Mothers against decapentaplegic homolog (SMAD1), Gallus gallus

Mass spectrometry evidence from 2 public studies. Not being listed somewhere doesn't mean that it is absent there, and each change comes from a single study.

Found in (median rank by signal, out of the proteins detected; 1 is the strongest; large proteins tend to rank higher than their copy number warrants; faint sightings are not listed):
- chondrogenic micromass culture: no. 2500 of 5900 (1 study)
- brain: no. 3000 of 6300 (1 study)

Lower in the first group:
- day 15 vs day 1 of chondrogenic culture [chondrogenic micromass cultures from chicken embryonic limb bud chondroprogenitor cells]: 3.2x (n=3)
- day 6 vs day 1 of chondrogenic culture [chondrogenic micromass cultures from chicken embryonic limb bud chondroprogenitor cells]: 2.8x (n=3)